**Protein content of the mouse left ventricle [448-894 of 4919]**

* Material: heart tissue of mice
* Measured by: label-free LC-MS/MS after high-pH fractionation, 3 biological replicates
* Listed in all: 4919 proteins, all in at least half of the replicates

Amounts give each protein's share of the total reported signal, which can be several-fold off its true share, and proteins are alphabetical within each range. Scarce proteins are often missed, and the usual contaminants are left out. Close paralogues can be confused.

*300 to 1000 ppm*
gene	description
Aco1	Cytoplasmic aconitate hydratase
Bckdha	branched chain ketoacid dehydrogenase E1, alpha polypeptide
Cbr1	Carbonyl reductase [NADPH] 1
Eef1g	Elongation factor 1-gamma
Gsn	Gelsolin
Jph2	Junctophilin-2
Pdcd6ip	Programmed cell death 6-interacting protein
Psma1	Proteasome subunit alpha type-1
Rps2	Small ribosomal subunit protein uS5
Rps6	Small ribosomal subunit protein eS6
Tf	Serotransferrin
Txlnb	Beta-taxilin

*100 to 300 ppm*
symbol	protein
"SEPT7"	septin 7
Aars1	Alanine--tRNA ligase, cytoplasmic
Abhd11	sn-1-specific diacylglycerol lipase ABHD11
Acaa1a/Acaa1b	3-ketoacyl-CoA thiolase A, peroxisomal
Acad11	acyl-Coenzyme A dehydrogenase family, member 11
Acad9	Complex I assembly factor ACAD9, mitochondrial
Acadsb	Short/branched chain specific acyl-CoA dehydrogenase, mitochondrial
Acot1	Acyl-coenzyme A thioesterase 1
Acot9/Acot10	Acyl-coenzyme A thioesterase 9, mitochondrial
Acox1	Peroxisomal acyl-coenzyme A oxidase 1
Acsf2	Medium-chain acyl-CoA ligase ACSF2, mitochondrial
Actr1a	Alpha-centractin
Actr3	Actin-related protein 3
Acyp2	Acylphosphatase-2
Adhfe1	Hydroxyacid-oxoacid transhydrogenase, mitochondrial
Adsl	Adenylosuccinate lyase
Afg1l	AFG1-like ATPase
Ahcy	Adenosylhomocysteinase
Aimp1	aminoacyl tRNA synthetase complex-interacting multifunctional protein 1
Ak4	Adenylate kinase 4, mitochondrial
Akr1a1	Aldo-keto reductase family 1 member A1
Akr7a2	Aflatoxin B1 aldehyde reductase member 2
Aldh1a1	Aldehyde dehydrogenase 1A1
Aldh1b1	Aldehyde dehydrogenase X, mitochondrial
Ank1	ankyrin 1, erythroid
Anp32a	Acidic leucine-rich nuclear phosphoprotein 32 family member A
Anxa1	Annexin A1
Anxa11	Annexin A11
Anxa3	Annexin A3
Anxa4	Annexin A4
Anxa7	annexin A7
Apip	Methylthioribulose-1-phosphate dehydratase
Apobec2	C->U-editing enzyme APOBEC-2
Apoc1	Apolipoprotein C-I
Apoh	Beta-2-glycoprotein 1
Apoo	MICOS complex subunit Mic26
Arcn1	Coatomer subunit delta
Asrgl1	Isoaspartyl peptidase/L-asparaginase
Atad1	Outer mitochondrial transmembrane helix translocase
Atad3a	ATPase family AAA domain-containing protein 3A
Atic	Bifunctional purine biosynthesis protein ATIC
Atox1	Copper transport protein ATOX1
Atp9a	ATPase, class II, type 9A
Bag3	BAG family molecular chaperone regulator 3
Bcam	Basal cell adhesion molecule
Bckdhb	2-oxoisovalerate dehydrogenase subunit beta, mitochondrial
Bcl2l13	Bcl-2-like protein 13
Blvrb	Flavin reductase (NADPH)
Bola3	BolA-like protein 3
Bpgm	Bisphosphoglycerate mutase
Bphl	Serine hydrolase BPHL
Bpnt1	3'(2'),5'-bisphosphate nucleotidase 1
Ca1	Carbonic anhydrase 1
Cacna2d1	Voltage-dependent calcium channel subunit alpha-2/delta-1
Cald1	caldesmon 1
Calm1	calmodulin 1
Calu	Calumenin
Camk2d	calcium/calmodulin-dependent protein kinase II, delta
Cand2	Cullin-associated NEDD8-dissociated protein 2
Canx	Calnexin
Cap1	Adenylyl cyclase-associated protein 1
Cap2	Adenylyl cyclase-associated protein 2
Capza2	F-actin-capping protein subunit alpha-2
Cast	calpastatin
Cav1	Caveolin-1
Cbr4	3-oxoacyl-[acyl-carrier-protein] reductase
Cct7	T-complex protein 1 subunit eta
Cdc42	Cell division control protein 42 homolog
Cdh13	Cadherin-13
Ces1c	Carboxylesterase 1C
Cfh	complement component factor h
Chchd2	Coiled-coil-helix-coiled-coil-helix domain-containing protein 2
Chmp1a	Charged multivesicular body protein 1a
Cisd3	CDGSH iron-sulfur domain-containing protein 3, mitochondrial
Ckap4	Cytoskeleton-associated protein 4
Clpp	ATP-dependent Clp protease proteolytic subunit, mitochondrial
Clu	Clusterin
Cluh	clustered mitochondria (cluA/CLU1) homolog
Cmbl	Carboxymethylenebutenolidase homolog
Cmya5	cardiomyopathy associated 5
Cnbp	CCHC-type zinc finger nucleic acid binding protein
Cndp2	Cytosolic non-specific dipeptidase
Cobll1	Cobl-like 1
Col6a3	collagen, type VI, alpha 3
Cops4	COP9 signalosome complex subunit 4
Coq10a	coenzyme Q10 homolog A (yeast)
Coq3	Ubiquinone biosynthesis O-methyltransferase, mitochondrial
Coq5	2-methoxy-6-polyprenyl-1,4-benzoquinol methylase, mitochondrial
Coq7	NADPH-dependent 3-demethoxyubiquinone 3-hydroxylase, mitochondrial
Cox6a1	Cytochrome c oxidase subunit 6A1, mitochondrial
Cox7a1	Cytochrome c oxidase subunit 7A1, mitochondrial
Cox7c	Cytochrome c oxidase subunit 7C, mitochondrial
Cp	Ceruloplasmin
Crip1	Cysteine-rich protein 1
Ctsb	Cathepsin B
Cyb5r3	NADH-cytochrome b5 reductase 3
Dag1	Dystroglycan 1
Dars1	Aspartate--tRNA ligase, cytoplasmic
Dctn1	Dynactin subunit 1
Dctn2	Dynactin subunit 2
Ddx1	ATP-dependent RNA helicase DDX1
Ddx3y	ATP-dependent RNA helicase DDX3Y
Ddx5	DEAD (Asp-Glu-Ala-Asp) box polypeptide 5
Dglucy	D-glutamate cyclase, mitochondrial
Dnaja2	DnaJ homolog subfamily A member 2
Dnaja3	DnaJ homolog subfamily A member 3, mitochondrial
Dnaja4	DnaJ homolog subfamily A member 4
Dnajb4	DnaJ homolog subfamily B member 4
Dnm2	Dynamin-2
Dnpep	Aspartyl aminopeptidase
Dpysl3	Dihydropyrimidinase-related protein 3
Dst	Dystonin
Dstn	Destrin
Dync1li1	Cytoplasmic dynein 1 light intermediate chain 1
Dysf	Dysferlin
Echdc3	Enoyl-CoA hydratase domain-containing protein 3, mitochondrial
Eef1a1	Elongation factor 1-alpha 1
Eef1b	Elongation factor 1-beta
Eif2s3x	Eukaryotic translation initiation factor 2 subunit 3, X-linked
Eif3a	Eukaryotic translation initiation factor 3 subunit A
Eif4a1	Eukaryotic initiation factor 4A-I
Eif4g1	Eukaryotic translation initiation factor 4 gamma 1
Elob	Elongin-B
Eloc	Elongin-C
Endog	Endonuclease G, mitochondrial
Ethe1	Persulfide dioxygenase ETHE1, mitochondrial
Ezr	Ezrin
F2	Prothrombin
Fahd1	Oxaloacetate tautomerase FAHD1, mitochondrial
Fahd2a	Oxaloacetate tautomerase Fahd2a, mitochondrial
Fam136a	Protein FAM136A
Fbn1	Fibrillin-1
Fech	ferrochelatase
Fermt2	Fermitin family homolog 2
Fhl1	four and a half LIM domains 1
Fis1	Mitochondrial fission 1 protein
Fkbp3	Peptidyl-prolyl cis-trans isomerase FKBP3
Flnb	Filamin-B
Fth1	Ferritin heavy chain
Fundc2	FUN14 domain-containing protein 2
Fyco1	FYVE and coiled-coil domain-containing protein 1
G3bp1	Ras GTPase-activating protein-binding protein 1
Gars1	Glycine--tRNA ligase
Gart	Trifunctional purine biosynthetic protein adenosine-3
Gcdh	glutaryl-Coenzyme A dehydrogenase
Glg1	Golgi apparatus protein 1
Glod4	Glyoxalase domain-containing protein 4
Glrx3	Glutaredoxin-3
Glrx5	Glutaredoxin-related protein 5, mitochondrial
Glul	Glutamine synthetase
Gm20547	predicted gene 20547
Gm5641	predicted gene 5641
Gmpr	GMP reductase 1
Gnb2	Guanine nucleotide-binding protein G(I)/G(S)/G(T) subunit beta-2
Golga4	Golgin subfamily A member 4
Gpc1	Glypican-1
Gpd1	Glycerol-3-phosphate dehydrogenase [NAD(+)], cytoplasmic
Gpd1l	Glycerol-3-phosphate dehydrogenase 1-like protein
Gpd2	glycerol phosphate dehydrogenase 2, mitochondrial
Gpx4	Phospholipid hydroperoxide glutathione peroxidase GPX4
Gspt1	Eukaryotic peptide chain release factor GTP-binding subunit ERF3A
Gstz1	Maleylacetoacetate isomerase
H1-4	Histone H1.4
H1-5	Histone H1.5
H2ac20/Hist2h2aa1	Histone H2A type 2-C
H2bc7/H2bc4/H2bc18	Histone H2B type 1-F/J/L
H3c1	Histone H3.1
H4c1	Histone H4
Hagh	hydroxyacyl glutathione hydrolase
Hdhd2	Haloacid dehalogenase-like hydrolase domain-containing protein 2
Hdlbp	Vigilin
Hmgcl	Hydroxymethylglutaryl-CoA lyase, mitochondrial
Hnrnpa1	heterogeneous nuclear ribonucleoprotein A1
Hnrnpab	heterogeneous nuclear ribonucleoprotein A/B
Hnrnpd	Heterogeneous nuclear ribonucleoprotein D0
Hnrnpl	heterogeneous nuclear ribonucleoprotein L
Hnrnpm	Heterogeneous nuclear ribonucleoprotein M
Hnrnpu	Heterogeneous nuclear ribonucleoprotein U
Hp1bp3	heterochromatin protein 1, binding protein 3
Hsd17b8	(3R)-3-hydroxyacyl-CoA dehydrogenase
Hspa4l	heat shock protein 4 like
Hspb2	Heat shock protein beta-2
Hspb7	Heat shock protein beta-7
Hsph1	Heat shock protein 105 kDa
Iba57	Iron-sulfur cluster assembly factor IBA57, mitochondrial
Ilk	Scaffold protein ILK
Impa1	inositol (myo)-1(or 4)-monophosphatase 1
Inhca	Inhibitor of carbonic anhydrase
Isoc2a	Isochorismatase domain-containing protein 2A
Itga7	integrin alpha 7
Itgb1	Integrin beta-1
Itih1	Inter-alpha-trypsin inhibitor heavy chain H1
Itih2	Inter-alpha-trypsin inhibitor heavy chain H2
Itpa	Inosine triphosphate pyrophosphatase
Jup	Junction plakoglobin
Kars	lysyl-tRNA synthetase
Kif21a	Kinesin-like protein KIF21A
Kif5b	Kinesin-1 heavy chain
Kpnb1	Importin subunit beta-1
Kyat3	Kynurenine--oxoglutarate transaminase 3
Lamb2	Laminin subunit beta-2
Lims1	LIM and senescent cell antigen-like domains 1
Lmnb1	Lamin-B1
Lpl	Lipoprotein lipase
Lpp	Lipoma-preferred partner homolog
Lta4h	Leukotriene A-4 hydrolase
Lum	Lumican
Lypla1	Acyl-protein thioesterase 1
Maob	Amine oxidase [flavin-containing] B
Mapre2	Microtubule-associated protein RP/EB family member 2
Mapt	Microtubule-associated protein tau
Mcee	Methylmalonyl-CoA epimerase, mitochondrial
Me1	NADP-dependent malic enzyme
Mecr	Enoyl-[acyl-carrier-protein] reductase, mitochondrial
Mfn1	Mitofusin-1
Mgll	Monoglyceride lipase
Micos10	MICOS complex subunit Mic10
Mlycd	Malonyl-CoA decarboxylase, mitochondrial
Mmaa	Methylmalonic aciduria type A homolog, mitochondrial
Mpi	Mannose-6-phosphate isomerase
Mrpl12	Large ribosomal subunit protein bL12m
Mrpl37	Large ribosomal subunit protein mL37
Mrrf	Ribosome-recycling factor, mitochondrial
Msra	Mitochondrial peptide methionine sulfoxide reductase
Msrb2	Methionine-R-sulfoxide reductase B2, mitochondrial
Mtap	S-methyl-5'-thioadenosine phosphorylase
Mthfd1	C-1-tetrahydrofolate synthase, cytoplasmic
Mtx2	Metaxin-2
Mup14	major urinary protein 14
Mvp	Major vault protein
Mypn	Myopalladin
Naxd	carbohydrate kinase domain containing
Naxe	NAD(P)H-hydrate epimerase
Nceh1	Neutral cholesterol ester hydrolase 1
Ncl	Nucleolin
Ndufa11	NADH dehydrogenase (ubiquinone) 1 alpha subcomplex 11
Ndufaf2	NADH dehydrogenase [ubiquinone] 1 alpha subcomplex assembly factor 2
Ndufb11	NADH dehydrogenase [ubiquinone] 1 beta subcomplex subunit 11, mitochondrial
Ndufb6	NADH dehydrogenase [ubiquinone] 1 beta subcomplex subunit 6
Ndufb8	NADH dehydrogenase [ubiquinone] 1 beta subcomplex subunit 8, mitochondrial
Ndufv3	NADH dehydrogenase (ubiquinone) flavoprotein 3
Nexn	Nexilin
Nfs1	Cysteine desulfurase
Nit2	Omega-amidase NIT2
Nono	Non-POU domain-containing octamer-binding protein
Nploc4	Nuclear protein localization protein 4 homolog
Npm1	Nucleophosmin
Nqo1	NAD(P)H dehydrogenase [quinone] 1
Nqo2	Ribosyldihydronicotinamide dehydrogenase [quinone]
Nrap	Nebulin-related-anchoring protein
Nsfl1c	NSFL1 cofactor p47
Nt5c3a	Cytosolic 5'-nucleotidase 3A
Nucb1	nucleobindin 1
Nutf2	Nuclear transport factor 2
Ociad1	OCIA domain-containing protein 1
Ola1	Obg-like ATPase 1
Oxnad1	Oxidoreductase NAD-binding domain-containing protein 1
Pa2g4	Proliferation-associated protein 2G4
Pacs1	Phosphofurin acidic cluster sorting protein 1
Pacsin2	Protein kinase C and casein kinase substrate in neurons protein 2
Pafah1b1	Platelet-activating factor acetylhydrolase IB subunit beta
Paics	Bifunctional phosphoribosylaminoimidazole carboxylase/phosphoribosylaminoimidazole succinocarboxamide synthetase
Pakap	PALM2-AKAP2 fusion protein
Pcbp2	Poly(rC)-binding protein 2
Pcmt1	Protein-L-isoaspartate(D-aspartate) O-methyltransferase
Pdia4	protein disulfide isomerase associated 4
Pdia6	protein disulfide isomerase associated 6
Pdk1	[Pyruvate dehydrogenase (acetyl-transferring)] kinase isozyme 1, mitochondrial
Pdk2	[Pyruvate dehydrogenase (acetyl-transferring)] kinase isozyme 2, mitochondrial
Pdk4	[Pyruvate dehydrogenase (acetyl-transferring)] kinase isozyme 4, mitochondrial
Pdlim1	PDZ and LIM domain protein 1
Perm1	PGC-1 and ERR-induced regulator in muscle protein 1
Pfkl	ATP-dependent 6-phosphofructokinase, liver type
Pfkp	ATP-dependent 6-phosphofructokinase, platelet type
Pgam1	Phosphoglycerate mutase 1
Pgls	6-phosphogluconolactonase
Pgp	Glycerol-3-phosphate phosphatase
Phpt1	14 kDa phosphohistidine phosphatase
Pitrm1	Presequence protease, mitochondrial
Pkp2	Plakophilin-2
Plpbp	Pyridoxal phosphate homeostasis protein
Pmpca	Mitochondrial-processing peptidase subunit alpha
Pmpcb	Mitochondrial-processing peptidase subunit beta
Pnpt1	Polyribonucleotide nucleotidyltransferase 1, mitochondrial
Ppa1	Inorganic pyrophosphatase
Ppib	Peptidyl-prolyl cis-trans isomerase B
Ppid	Peptidyl-prolyl cis-trans isomerase D
Ppp1ca	Serine/threonine-protein phosphatase PP1-alpha catalytic subunit
Ppp1r3a	Protein phosphatase 1 regulatory subunit 3A
Prdx4	Peroxiredoxin-4
Prkar1a	cAMP-dependent protein kinase type I-alpha regulatory subunit
Prkar2a	protein kinase, cAMP dependent regulatory, type II alpha
Prx	periaxin
Prxl2b	Prostamide/prostaglandin F synthase
Psma2	Proteasome subunit alpha type-2
Psma3	Proteasome subunit alpha type-3
Psma4	Proteasome subunit alpha type-4
Psma5	Proteasome subunit alpha type-5
Psma6	Proteasome subunit alpha type-6
Psmb1	Proteasome subunit beta type-1
Psmc1	26S proteasome regulatory subunit 4
Psmc2	26S proteasome regulatory subunit 7
Psmc3	26S proteasome regulatory subunit 6A
Psmc4	26S proteasome regulatory subunit 6B
Psmc5	26S proteasome regulatory subunit 8
Psmc6	26S proteasome regulatory subunit 10B
Psmd11	26S proteasome non-ATPase regulatory subunit 11
Psmd2	26S proteasome non-ATPase regulatory subunit 2
Psmd7	26S proteasome non-ATPase regulatory subunit 7
Psme1	Proteasome activator complex subunit 1
Ptges2	Prostaglandin E synthase 2
Ptgr2	Prostaglandin reductase 2
Ptgr3	Prostaglandin reductase-3
Ptpn11	Tyrosine-protein phosphatase non-receptor type 11
Qars1	Glutamine--tRNA ligase
Qdpr	Dihydropteridine reductase
Rab1a	Ras-related protein Rab-1A
Rab21	Ras-related protein Rab-21
Rab7a	Ras-related protein Rab-7a
Rac1/Rac3	Ras-related C3 botulinum toxin substrate 1
Rack1	Small ribosomal subunit protein RACK1
Ran	GTP-binding nuclear protein Ran
Rap1b	Ras-related protein Rap-1b
Rars1	Arginine--tRNA ligase, cytoplasmic
Rdx	Radixin
Rhoa	Transforming protein RhoA
Rmdn1	Regulator of microtubule dynamics protein 1
Rpl10a	ribosomal protein L10A
Rpl11	Large ribosomal subunit protein uL5
Rpl12	Large ribosomal subunit protein uL11
Rpl13	Large ribosomal subunit protein eL13
Rpl13a	Large ribosomal subunit protein uL13
Rpl14	Large ribosomal subunit protein eL14
Rpl15	Large ribosomal subunit protein eL15
Rpl17	Large ribosomal subunit protein uL22
Rpl18	ribosomal protein L18
Rpl18a	Large ribosomal subunit protein eL20
Rpl19	Large ribosomal subunit protein eL19
Rpl21	Large ribosomal subunit protein eL21
Rpl22	Large ribosomal subunit protein eL22
Rpl23	Large ribosomal subunit protein uL14
Rpl23a	Large ribosomal subunit protein uL23
Rpl24	Large ribosomal subunit protein eL24
Rpl26	Large ribosomal subunit protein uL24
Rpl27	Large ribosomal subunit protein eL27
Rpl27a	Large ribosomal subunit protein uL15
Rpl28	Large ribosomal subunit protein eL28
Rpl3	Large ribosomal subunit protein uL3
Rpl30	Large ribosomal subunit protein eL30
Rpl31	Large ribosomal subunit protein eL31
Rpl32	Large ribosomal subunit protein eL32
Rpl34	Large ribosomal subunit protein eL34
Rpl35	Large ribosomal subunit protein uL29
Rpl35a	Large ribosomal subunit protein eL33
Rpl36	Large ribosomal subunit protein eL36
Rpl37a	Large ribosomal subunit protein eL43
Rplp0	Large ribosomal subunit protein uL10
Rplp1	Large ribosomal subunit protein P1
Rpn1	Dolichyl-diphosphooligosaccharide--protein glycosyltransferase subunit 1
Rps10	Small ribosomal subunit protein eS10
Rps11	Small ribosomal subunit protein uS17
Rps12-ps3	ribosomal protein S12, pseudogene 3
Rps14	Small ribosomal subunit protein uS11
Rps15	Small ribosomal subunit protein uS19
Rps15a	Small ribosomal subunit protein uS8
Rps17	Small ribosomal subunit protein eS17
Rps18	Small ribosomal subunit protein uS13
Rps21	Small ribosomal subunit protein eS21
Rps23	Small ribosomal subunit protein uS12
Rps25	Small ribosomal subunit protein eS25
Rps26	Small ribosomal subunit protein eS26
Rps28	Small ribosomal subunit protein eS28
Rrbp1	ribosome binding protein 1
Rtcb	RNA-splicing ligase RtcB homolog
Rtn4ip1	reticulon 4 interacting protein 1
RTRAF	RNA transcription, translation and transport factor protein
S100a10	Protein S100-A10
Samm50	Sorting and assembly machinery component 50 homolog
Sccpdh	Saccharopine dehydrogenase-like oxidoreductase
Sec31a	Protein transport protein Sec31A
Sec31b	Protein transport protein Sec31B
Septin2	Septin-2
Serbp1	SERPINE1 mRNA-binding protein 1
Serpina1b	Alpha-1-antitrypsin 1-2
Serpinh1	Serpin H1
Sfpq	Splicing factor, proline- and glutamine-rich
Sgcd	Delta-sarcoglycan
Shmt2	Serine hydroxymethyltransferase, mitochondrial
Slc4a1	Band 3 anion transport protein
Slc8a1	solute carrier family 8 (sodium/calcium exchanger), member 1
Slc9a3r2	solute carrier family 9 (sodium/hydrogen exchanger), member 3 regulator 2
Slirp	SRA stem-loop-interacting RNA-binding protein, mitochondrial
Slmap	Sarcolemmal membrane-associated protein
Smpx	Small muscular protein
Snca	Alpha-synuclein
Snd1	Staphylococcal nuclease domain-containing protein 1
Snta1	Alpha-1-syntrophin
Speg	SPEG complex locus
Sptb	spectrin beta, erythrocytic
St13	Hsc70-interacting protein
Suox	Sulfite oxidase, mitochondrial
Syncrip	Heterogeneous nuclear ribonucleoprotein Q
Taco1	Translational activator of cytochrome c oxidase 1
Tagln	Transgelin
Taldo1	Transaldolase
Tango2	Transport and Golgi organization 2 homolog
Tfam	Transcription factor A, mitochondrial
Tha1	threonine aldolase 1
Thbs1	thrombospondin 1
Timm10	Mitochondrial import inner membrane translocase subunit Tim10
Timm13	Mitochondrial import inner membrane translocase subunit Tim13
Timm50	Mitochondrial import inner membrane translocase subunit TIM50
Timm8a1	Mitochondrial import inner membrane translocase subunit Tim8 A
Timm9	Mitochondrial import inner membrane translocase subunit Tim9
Tkt	Transketolase
Tln2	talin 2
Tomm70	Mitochondrial import receptor subunit TOM70
Tpm3	tropomyosin 3, gamma
Tsfm	Elongation factor Ts, mitochondrial
Tuba8	Tubulin alpha-8 chain
Tubb5	Tubulin beta-5 chain
Txnl1	thioredoxin-like 1
Ube2l3	ubiquitin-conjugating enzyme E2L 3
Ube2n	Ubiquitin-conjugating enzyme E2 N
Ube2v1	Ubiquitin-conjugating enzyme E2 variant 1
Uchl3/Uchl4	Ubiquitin carboxyl-terminal hydrolase isozyme L3
Uqcr10	Cytochrome b-c1 complex subunit 9
Usp5	Ubiquitin carboxyl-terminal hydrolase 5
Utrn	utrophin
Vapa	Vesicle-associated membrane protein-associated protein A
Wars1	Tryptophan--tRNA ligase, cytoplasmic
Xdh	Xanthine dehydrogenase/oxidase
Ywhab	14-3-3 protein beta/alpha
Ywhah	14-3-3 protein eta
Ywhaq	14-3-3 protein theta